# Brassica oleracea A0A0D3A4N1 FAD-binding PCMH-type domain-containing protein

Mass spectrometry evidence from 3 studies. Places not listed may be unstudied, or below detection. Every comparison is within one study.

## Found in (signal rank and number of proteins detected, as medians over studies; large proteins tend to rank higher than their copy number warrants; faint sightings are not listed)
• leaf	#1100 of 5200 (1 study)

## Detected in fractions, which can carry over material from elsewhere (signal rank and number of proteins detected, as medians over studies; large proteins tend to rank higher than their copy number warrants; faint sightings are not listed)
• oral secretion, regurgitant (Pieris brassicae with Brassica oleracea)	#140 of 480 (1 study)
• apoplast, extracellular vesicles	#260 of 890 (1 study)